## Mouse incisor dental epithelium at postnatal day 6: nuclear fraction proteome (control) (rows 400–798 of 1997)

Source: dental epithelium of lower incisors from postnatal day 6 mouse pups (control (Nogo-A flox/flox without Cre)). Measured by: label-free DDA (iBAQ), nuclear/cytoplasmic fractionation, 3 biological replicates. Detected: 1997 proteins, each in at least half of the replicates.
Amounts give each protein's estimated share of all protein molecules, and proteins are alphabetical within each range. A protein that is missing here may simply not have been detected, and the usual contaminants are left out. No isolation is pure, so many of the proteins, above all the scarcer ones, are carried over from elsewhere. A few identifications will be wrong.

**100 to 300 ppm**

| gene | name |
| --- | --- |
| Acat1 | Acetyl-CoA acetyltransferase, mitochondrial |
| Acin1 | Apoptotic chromatin condensation inducer in the nucleus |
| Acp1 | Low molecular weight phosphotyrosine protein phosphatase |
| Acp2 | Lysosomal acid phosphatase |
| Ada | Adenosine deaminase |
| Adipoq | Adiponectin |
| Ahcyl2 | Putative adenosylhomocysteinase 3 |
| Akap12 | A-kinase anchor protein 12 |
| Alcam | CD166 antigen |
| Aldh3a1 | Aldehyde dehydrogenase, dimeric NADP-preferring |
| Aldh3b2 | Aldehyde dehydrogenase family 3 member B2 |
| Ambn | Ameloblastin |
| Anp32a | Acidic leucine-rich nuclear phosphoprotein 32 family member A |
| Anpep | Aminopeptidase N |
| Anxa3 | Annexin A3 |
| Ap2a2 | AP-2 complex subunit alpha-2 |
| Apoa4 | Apolipoprotein A-IV |
| Aqp1 | Aquaporin-1 |
| Arf4 | ADP-ribosylation factor 4 |
| Arl6ip5 | PRA1 family protein 3 |
| Asah1 | Acid ceramidase |
| Atp6v1a | V-type proton ATPase catalytic subunit A |
| Bax | Apoptosis regulator BAX |
| Bcl2l13 | Bcl-2-like protein 13 |
| Bclaf1 | Bcl-2-associated transcription factor 1 |
| Capns1 | Calpain small subunit 1 |
| Capza1 | F-actin-capping protein subunit alpha-1 |
| Capza2 | F-actin-capping protein subunit alpha-2 |
| Cat | Catalase |
| Cavin1 | Caveolae-associated protein 1 |
| Cbfb | Core-binding factor subunit beta |
| Cbr1 | Carbonyl reductase [NADPH] 1 |
| Cbr3 | Carbonyl reductase [NADPH] 3 |
| Cd200 | OX-2 membrane glycoprotein |
| Cd47 | Leukocyte surface antigen CD47 |
| Cd82 | CD82 antigen |
| Cdc42 | Cell division control protein 42 homolog |
| Cdh1 | Cadherin-1 |
| Cdh13 | Cadherin-13 |
| Cdv3 | Protein CDV3 |
| Celf1 | CUGBP Elav-like family member 1 |
| Cfl2 | Cofilin-2 |
| Chit1 | Chitotriosidase-1 |
| Chp1 | Calcineurin B homologous protein 1 |
| Ckap4 | Cytoskeleton-associated protein 4 |
| Cltb | Clathrin light chain B |
| Cltc | Clathrin heavy chain 1 |
| Cmtm6 | CKLF-like MARVEL transmembrane domain-containing protein 6 |
| Cnn3 | Calponin-3 |
| Copz1 | Coatomer subunit zeta-1 |
| Coq9 | Ubiquinone biosynthesis protein COQ9, mitochondrial |
| Cpq | Carboxypeptidase Q |
| Cr1l | Complement component receptor 1-like protein |
| Creb1 | Cyclic AMP-responsive element-binding protein 1 |
| Ctsc | Dipeptidyl peptidase 1 |
| Ctsh | Pro-cathepsin H |
| Cwc15 | Spliceosome-associated protein CWC15 homolog |
| Cxadr | Coxsackievirus and adenovirus receptor homolog |
| Dad1 | Dolichyl-diphosphooligosaccharide--protein glycosyltransferase subunit DAD1 |
| Ddi2 | Protein DDI1 homolog 2 |
| Dld | Dihydrolipoyl dehydrogenase, mitochondrial |
| Dpep1 | Dipeptidase 1 |
| Dpp3 | Dipeptidyl peptidase 3 |
| Dsp | Desmoplakin |
| Dstn | Destrin |
| Eef1g | Elongation factor 1-gamma |
| Eef2 | Elongation factor 2 |
| Efhd2 | EF-hand domain-containing protein D2 |
| Eif2s2 | Eukaryotic translation initiation factor 2 subunit 2 |
| Eif3i | Eukaryotic translation initiation factor 3 subunit I |
| Eif4a3 | Eukaryotic initiation factor 4A-III |
| Eif4b | Eukaryotic translation initiation factor 4B |
| Eif4h | Eukaryotic translation initiation factor 4H |
| Eif6 | Eukaryotic translation initiation factor 6 |
| Elob | Elongin-B |
| Enah | Protein enabled homolog |
| Eng | Endoglin |
| Epb41l2 | Band 4.1-like protein 2 |
| Erp29 | Endoplasmic reticulum resident protein 29 |
| Ezr | Ezrin |
| F11r | Junctional adhesion molecule A |
| Fcgrt | IgG receptor FcRn large subunit p51 |
| Fis1 | Mitochondrial fission 1 protein |
| G3bp1 | Ras GTPase-activating protein-binding protein 1 |
| Galns | N-acetylgalactosamine-6-sulfatase |
| Gba1 | Lysosomal acid glucosylceramidase |
| Ggt1 | Glutathione hydrolase 1 proenzyme |
| Glb1 | Beta-galactosidase |
| Glrx5 | Glutaredoxin-related protein 5, mitochondrial |
| Gmfb | Glia maturation factor beta |
| Gnai2 | Guanine nucleotide-binding protein G(i) subunit alpha-2 |
| Gns | N-acetylglucosamine-6-sulfatase |
| Gpi | Glucose-6-phosphate isomerase |
| Gpx1 | Glutathione peroxidase 1 |
| Grb2 | Growth factor receptor-bound protein 2 |
| Gsta4 | Glutathione S-transferase A4 |
| H2-Ab1 | H-2 class II histocompatibility antigen, A beta chain |
| Hadh | Hydroxyacyl-coenzyme A dehydrogenase, mitochondrial |
| Hadhb | Trifunctional enzyme subunit beta, mitochondrial |
| Hddc2 | 5'-deoxynucleotidase HDDC2 |
| Hebp1 | Heme-binding protein 1 |
| Hmga2 | High mobility group protein HMGI-C |
| Hmox2 | Heme oxygenase 2 |
| Hnrnpdl | Heterogeneous nuclear ribonucleoprotein D-like |
| Hnrnpm | Heterogeneous nuclear ribonucleoprotein M |
| Hp1bp3 | Heterochromatin protein 1-binding protein 3 |
| Hras | GTPase HRas |
| Ide | Insulin-degrading enzyme |
| Idh1 | Isocitrate dehydrogenase [NADP] cytoplasmic |
| Idi1 | Isopentenyl-diphosphate Delta-isomerase 1 |
| Itga2 | Integrin alpha-2 |
| Itga5 | Integrin alpha-5 |
| Jup | Junction plakoglobin |
| Khdrbs1 | KH domain-containing, RNA-binding, signal transduction-associated protein 1 |
| Khdrbs3 | KH domain-containing, RNA-binding, signal transduction-associated protein 3 |
| Kpnb1 | Importin subunit beta-1 |
| Lamb1 | Laminin subunit beta-1 |
| Lamtor1 | Ragulator complex protein LAMTOR1 |
| Lgalsl | Galectin-related protein |
| Lima1 | LIM domain and actin-binding protein 1 |
| Lin7c/Lin7a | Protein lin-7 homolog C |
| Lman2 | Vesicular integral-membrane protein VIP36 |
| Lrp1 | Prolow-density lipoprotein receptor-related protein 1 |
| Lrpap1 | Alpha-2-macroglobulin receptor-associated protein |
| Lrrc15 | Leucine-rich repeat-containing protein 15 |
| Lsm4 | U6 snRNA-associated Sm-like protein LSm4 |
| Lsm8 | U6 snRNA-associated Sm-like protein LSm8 |
| Lsp1 | Lymphocyte-specific protein 1 |
| Lyrm4 | LYR motif-containing protein 4 |
| Macroh2a2 | Core histone macro-H2A.2 |
| Manf | Mesencephalic astrocyte-derived neurotrophic factor |
| Map4 | Microtubule-associated protein 4 |
| Matr3 | Matrin-3 |
| Mesd | LRP chaperone MESD |
| Mlec | Malectin |
| Mme | Neprilysin |
| Msn | Moesin |
| Mtap | S-methyl-5'-thioadenosine phosphorylase |
| Mtco2 | Cytochrome c oxidase subunit 2 |
| Mtpn | Myotrophin |
| Myg1 | MYG1 exonuclease |
| Ncstn | Nicastrin |
| Ndufa4 | Cytochrome c oxidase subunit NDUFA4 |
| Nenf | Neudesin |
| Nherf1 | Na(+)/H(+) exchange regulatory cofactor NHE-RF1 |
| Niban2 | Protein Niban 2 |
| Nit2 | Omega-amidase NIT2 |
| Nono | Non-POU domain-containing octamer-binding protein |
| Npl | N-acetylneuraminate lyase |
| Nptn | Neuroplastin |
| Nradd | Death domain-containing membrane protein NRADD |
| Nudt14 | Uridine diphosphate glucose pyrophosphatase NUDT14 |
| Nudt21 | Cleavage and polyadenylation specificity factor subunit 5 |
| Nutf2 | Nuclear transport factor 2 |
| Ostf1 | Osteoclast-stimulating factor 1 |
| Palm | Paralemmin-1 |
| Pcbp1 | Poly(rC)-binding protein 1 |
| Pcmt1 | Protein-L-isoaspartate(D-aspartate) O-methyltransferase |
| Pepd | Xaa-Pro dipeptidase |
| Pitpna | Phosphatidylinositol transfer protein alpha isoform |
| Pitpnb | Phosphatidylinositol transfer protein beta isoform |
| Plscr3 | Phospholipid scramblase 3 |
| Pnp | Purine nucleoside phosphorylase |
| Pon3 | Serum paraoxonase/lactonase 3 |
| Ppid | Peptidyl-prolyl cis-trans isomerase D |
| Ppif | Peptidyl-prolyl cis-trans isomerase F, mitochondrial |
| Ppil1 | Peptidyl-prolyl cis-trans isomerase-like 1 |
| Ppp1r14b | Protein phosphatase 1 regulatory subunit 14B |
| Ppp2cb | Serine/threonine-protein phosphatase 2A catalytic subunit beta isoform |
| Ppp2r1a | Serine/threonine-protein phosphatase 2A 65 kDa regulatory subunit A alpha isoform |
| Ppp3ca | Protein phosphatase 3 catalytic subunit alpha |
| Ppp3r1 | Calcineurin subunit B type 1 |
| Prdx3 | Thioredoxin-dependent peroxide reductase, mitochondrial |
| Prkar2a | cAMP-dependent protein kinase type II-alpha regulatory subunit |
| Prrc1 | Protein PRRC1 |
| Psma1 | Proteasome subunit alpha type-1 |
| Psma2 | Proteasome subunit alpha type-2 |
| Psma3 | Proteasome subunit alpha type-3 |
| Psma4 | Proteasome subunit alpha type-4 |
| Psma5 | Proteasome subunit alpha type-5 |
| Psma6 | Proteasome subunit alpha type-6 |
| Psmb1 | Proteasome subunit beta type-1 |
| Psmb4 | Proteasome subunit beta type-4 |
| Psmb5 | Proteasome subunit beta type-5 |
| Psmd7 | 26S proteasome non-ATPase regulatory subunit 7 |
| Psmd9 | 26S proteasome non-ATPase regulatory subunit 9 |
| Psme1 | Proteasome activator complex subunit 1 |
| Purb | Transcriptional regulator protein Pur-beta |
| Q6PIU9 | Uncharacterized protein FLJ45252 homolog |
| Rab5b | Ras-related protein Rab-5B |
| Rac1 | Ras-related C3 botulinum toxin substrate 1 |
| Ran | GTP-binding nuclear protein Ran |
| Ranbp3 | Ran-binding protein 3 |
| Rbbp7 | Histone-binding protein RBBP7 |
| Rbbp9 | Serine hydrolase RBBP9 |
| Reep5 | Receptor expression-enhancing protein 5 |
| Rexo2 | Oligoribonuclease, mitochondrial |
| Rhog | Rho-related GTP-binding protein RhoG |
| Rnh1 | Ribonuclease inhibitor |
| Rpl10a | Large ribosomal subunit protein uL1 |
| Rpl11 | Large ribosomal subunit protein uL5 |
| Rpl17 | Large ribosomal subunit protein uL22 |
| Rpl19 | Large ribosomal subunit protein eL19 |
| Rpl21 | Large ribosomal subunit protein eL21 |
| Rpl22 | Large ribosomal subunit protein eL22 |
| Rpl23 | Large ribosomal subunit protein uL14 |
| Rpl24 | Large ribosomal subunit protein eL24 |
| Rpl30 | Large ribosomal subunit protein eL30 |
| Rpl31 | Large ribosomal subunit protein eL31 |
| Rpl34 | Large ribosomal subunit protein eL34 |
| Rpl35a | Large ribosomal subunit protein eL33 |
| Rpl5 | Large ribosomal subunit protein uL18 |
| Rpl7a | Large ribosomal subunit protein eL8 |
| Rpl8 | Large ribosomal subunit protein uL2 |
| Rplp0 | Large ribosomal subunit protein uL10 |
| Rpn2 | Dolichyl-diphosphooligosaccharide--protein glycosyltransferase subunit 2 |
| Rps13 | Small ribosomal subunit protein uS15 |
| Rps15a | Small ribosomal subunit protein uS8 |
| Rps2 | Small ribosomal subunit protein uS5 |
| Rps23 | Small ribosomal subunit protein uS12 |
| Rps24 | Small ribosomal subunit protein eS24 |
| Rps3 | Small ribosomal subunit protein uS3 |
| Rps6 | Small ribosomal subunit protein eS6 |
| Rps8 | Small ribosomal subunit protein eS8 |
| Rps9 | Small ribosomal subunit protein uS4 |
| Rtn4 | Reticulon-4 |
| Sae1 | SUMO-activating enzyme subunit 1 |
| Safb | Scaffold attachment factor B1 |
| Sar1b/Sar1a | Small COPII coat GTPase SAR1B |
| Sarnp | SAP domain-containing ribonucleoprotein |
| Scamp3 | Secretory carrier-associated membrane protein 3 |
| Sdha | Succinate dehydrogenase [ubiquinone] flavoprotein subunit, mitochondrial |
| Sec13 | Protein SEC13 homolog |
| Sec61g | Protein transport protein Sec61 subunit gamma |
| Serpina1c/Serpina1a | Alpha-1-antitrypsin 1-3 |
| Serpinb5 | Serpin B5 |
| Serpinb6 | Serpin B6 |
| Sf1 | Splicing factor 1 |
| Sgta | Small glutamine-rich tetratricopeptide repeat-containing protein alpha |
| Sh3bgrl2 | SH3 domain-binding glutamic acid-rich-like protein 2 |
| Slc25a5 | ADP/ATP translocase 2 |
| Slc3a2 | Amino acid transporter heavy chain SLC3A2 |
| Snrpa1 | U2 small nuclear ribonucleoprotein A' |
| Snrpb/Snrpn | Small nuclear ribonucleoprotein-associated protein B |
| Snrpf | Small nuclear ribonucleoprotein F |
| Snx12 | Sorting nexin-12 |
| Snx5 | Sorting nexin-5 |
| Sp1 | Transcription factor Sp1 |
| Spr | Sepiapterin reductase |
| Sptan1 | Spectrin alpha chain, non-erythrocytic 1 |
| Srsf2 | Serine/arginine-rich splicing factor 2 |
| Srsf7 | Serine/arginine-rich splicing factor 7 |
| Stmn1 | Stathmin |
| Stx12 | Syntaxin-12 |
| Stx7 | Syntaxin-7 |
| Sucla2 | Succinate--CoA ligase [ADP-forming] subunit beta, mitochondrial |
| Sumo1 | Small ubiquitin-related modifier 1 |
| Syncrip | Heterogeneous nuclear ribonucleoprotein Q |
| Tax1bp3 | Tax1-binding protein 3 |
| Them5 | Acyl-coenzyme A thioesterase THEM5 |
| Thrap3 | Thyroid hormone receptor-associated protein 3 |
| Thy1 | Thy-1 membrane glycoprotein |
| Tial1 | Nucleolysin TIAR |
| Tmed2 | Transmembrane emp24 domain-containing protein 2 |
| Tmem165 | Putative divalent cation/proton antiporter TMEM165 |
| Tnks1bp1 | 182 kDa tankyrase-1-binding protein |
| Tom1 | Target of Myb1 membrane trafficking protein |
| Tpd52l2 | Tumor protein D54 |
| Tpm2 | Tropomyosin beta chain |
| Trim28 | Transcription intermediary factor 1-beta |
| Ttll13 | Tubulin polyglutamylase TTLL13 |
| Ube2v1 | Ubiquitin-conjugating enzyme E2 variant 1 |
| Ubxn1 | UBX domain-containing protein 1 |
| Uchl3/Uchl4 | Ubiquitin carboxyl-terminal hydrolase isozyme L3 |
| Ufc1 | Ubiquitin-fold modifier-conjugating enzyme 1 |
| Ufd1 | Ubiquitin recognition factor in ER-associated degradation protein 1 |
| Uqcrfs1 | Cytochrome b-c1 complex subunit Rieske, mitochondrial |
| Vamp8 | Vesicle-associated membrane protein 8 |
| Vat1 | Synaptic vesicle membrane protein VAT-1 homolog |
| Vcl | Vinculin |
| Vwa5a | von Willebrand factor A domain-containing protein 5A |
| Yap1 | Transcriptional coactivator YAP1 |
| Ywhag | 14-3-3 protein gamma |

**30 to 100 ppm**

| gene name | protein |
| --- | --- |
| Abat | 4-aminobutyrate aminotransferase, mitochondrial |
| Adgra2 | Adhesion G protein-coupled receptor A2 |
| Adi1 | Acireductone dioxygenase |
| Adpgk | ADP-dependent glucokinase |
| Adprs | ADP-ribosylhydrolase ARH3 |
| Adrm1 | Proteasomal ubiquitin receptor ADRM1 |
| Aga | N(4)-(beta-N-acetylglucosaminyl)-L-asparaginase |
| Apeh | Acylamino-acid-releasing enzyme |
| Arf5 | ADP-ribosylation factor 5 |
| Arl3 | ADP-ribosylation factor-like protein 3 |
| Atp2a2 | Sarcoplasmic/endoplasmic reticulum calcium ATPase 2 |
| Atp5me | ATP synthase F(0) complex subunit e, mitochondrial |
| Atp5po | ATP synthase peripheral stalk subunit OSCP, mitochondrial |
| Bdh1 | D-beta-hydroxybutyrate dehydrogenase, mitochondrial |
| Cacna2d1 | Voltage-dependent calcium channel subunit alpha-2/delta-1 |
| Cbx5 | Chromobox protein homolog 5 |
| Cd36 | Platelet glycoprotein 4 |
| Cdc37 | Hsp90 co-chaperone Cdc37 |
| Ces2e | Pyrethroid hydrolase Ces2e |
| Cgref1 | Cell growth regulator with EF hand domain protein 1 |
| Chtop | Chromatin target of PRMT1 protein |
| Ciapin1 | Anamorsin |
| Clpp | ATP-dependent Clp protease proteolytic subunit, mitochondrial |
| Cndp2 | Cytosolic non-specific dipeptidase |
| Col1a1 | Collagen alpha-1(I) chain |
| Cpped1 | Serine/threonine-protein phosphatase CPPED1 |
| Ctnna1 | Catenin alpha-1 |
| Ddah1 | N(G),N(G)-dimethylarginine dimethylaminohydrolase 1 |
| Dguok | Deoxyguanosine kinase, mitochondrial |
| Dnajc8 | DnaJ homolog subfamily C member 8 |
| Dpysl3 | Dihydropyrimidinase-related protein 3 |
| Dsc2 | Desmocollin-2 |
| Dynll1 | Dynein light chain 1, cytoplasmic |
| Ece1 | Endothelin-converting enzyme 1 |
| Echs1 | Enoyl-CoA hydratase, mitochondrial |
| Eif3j2 | Eukaryotic translation initiation factor 3 subunit J-B |
| Eif4a1 | Eukaryotic initiation factor 4A-I |
| Endou | Uridylate-specific endoribonuclease |
| Fam234a | Protein FAM234A |
| Fam3c | Protein FAM3C |
| Fdps | Farnesyl pyrophosphate synthase |
| Fn1 | Fibronectin |
| Gatd3 | Glutamine amidotransferase-like class 1 domain-containing protein 3, mitochondrial |
| Golim4 | Golgi integral membrane protein 4 |
| Gsdma | Gasdermin-A |
| Gstm2 | Glutathione S-transferase Mu 2 |
| Gypc | Glycophorin-C |
| Hadha | Trifunctional enzyme subunit alpha, mitochondrial |
| Hdgfl2 | Hepatoma-derived growth factor-related protein 2 |
| Hmgb3 | High mobility group protein B3 |
| Hpcal1/Hpca | Hippocalcin-like protein 1 |
| Hsp90aa1 | Heat shock protein HSP 90-alpha |
| Hspa1a/Hspa1b | Heat shock 70 kDa protein 1A |
| Idh2 | Isocitrate dehydrogenase [NADP], mitochondrial |
| Ilf2 | Interleukin enhancer-binding factor 2 |
| Ilf3 | Interleukin enhancer-binding factor 3 |
| Irf6 | Interferon regulatory factor 6 |
| Itgb6 | Integrin beta-6 |
| Lamc1 | Laminin subunit gamma-1 |
| Lamtor2 | Ragulator complex protein LAMTOR2 |
| Lman1 | Protein ERGIC-53 |
| Lmnb1 | Lamin-B1 |
| Lta4h | Leukotriene A-4 hydrolase |
| Mecp2 | Methyl-CpG-binding protein 2 |
| Msi1 | RNA-binding protein Musashi homolog 1 |
| Naga | Alpha-N-acetylgalactosaminidase |
| Napa | Alpha-soluble NSF attachment protein |
| Naxe | NAD(P)H-hydrate epimerase |
| Nccrp1 | F-box only protein 50 |
| Ndufa11 | NADH dehydrogenase [ubiquinone] 1 alpha subcomplex subunit 11 |
| Ndufa8 | NADH dehydrogenase [ubiquinone] 1 alpha subcomplex subunit 8 |
| Nudc | Nuclear migration protein nudC |
| Nusap1 | Nucleolar and spindle-associated protein 1 |
| Pdlim1 | PDZ and LIM domain protein 1 |
| Pef1 | Peflin |
| Pgm1 | Phosphoglucomutase-1 |
| Plbd1 | Phospholipase B-like 1 |
| Plin3 | Perilipin-3 |
| Plxdc2 | Plexin domain-containing protein 2 |
| Pon2 | Serum paraoxonase/arylesterase 2 |
| Ppp1ca | Serine/threonine-protein phosphatase PP1-alpha catalytic subunit |
| Prkar1a | cAMP-dependent protein kinase type I-alpha regulatory subunit |
| Prpf19 | Pre-mRNA-processing factor 19 |
| Psmb3 | Proteasome subunit beta type-3 |
| Psmd3 | 26S proteasome non-ATPase regulatory subunit 3 |
| Psme2 | Proteasome activator complex subunit 2 |
| Ptbp3 | Polypyrimidine tract-binding protein 3 |
| Ptgfrn | Prostaglandin F2 receptor negative regulator |
| Qki | KH domain-containing RNA-binding protein QKI |
| Rab18 | Ras-related protein Rab-18 |
| Rab5a | Ras-related protein Rab-5A |
| Rpl10/Rpl10l | Large ribosomal subunit protein uL16 |
| Rpl18 | Large ribosomal subunit protein eL18 |
| Rps28 | Small ribosomal subunit protein eS28 |
| Rps4x | Small ribosomal subunit protein eS4 |
| Rps7 | Small ribosomal subunit protein eS7 |
| Serpinb2 | Plasminogen activator inhibitor 2, macrophage |
| Sf3a2 | Splicing factor 3A subunit 2 |
| Shmt1 | Serine hydroxymethyltransferase, cytosolic |
| Slc44a1 | Choline transporter-like protein 1 |
| Slirp | SRA stem-loop-interacting RNA-binding protein, mitochondrial |
| Smarce1 | SWI/SNF-related matrix-associated actin-dependent regulator of chromatin subfamily E member 1 |
| Snx3 | Sorting nexin-3 |
| Sord | Sorbitol dehydrogenase |
| Srm | Spermidine synthase |
| Srsf5 | Serine/arginine-rich splicing factor 5 |
| Surf4 | Surfeit locus protein 4 |
| Thoc1 | THO complex subunit 1 |
| Thop1 | Thimet oligopeptidase |
| Tkt | Transketolase |
| Tra2b | Transformer-2 protein homolog beta |
| Uap1l1 | UDP-N-acetylhexosamine pyrophosphorylase-like protein 1 |
| Ube2k | Ubiquitin-conjugating enzyme E2 K |
| Usp5 | Ubiquitin carboxyl-terminal hydrolase 5 |
| Vps29 | Vacuolar protein sorting-associated protein 29 |
| Ykt6 | Synaptobrevin homolog YKT6 |